== Gallus gallus Itga5 Integrin alpha 5 ==

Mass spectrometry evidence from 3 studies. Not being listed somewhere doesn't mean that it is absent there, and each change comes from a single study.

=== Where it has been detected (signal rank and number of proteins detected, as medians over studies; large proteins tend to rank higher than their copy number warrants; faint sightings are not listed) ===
- embryonic fibroblasts	rank 770 of 2300 (1 study)
- chondrogenic micromass culture	rank 2300 of 5900 (1 study)
- liver	rank 2200 of 5300 (1 study)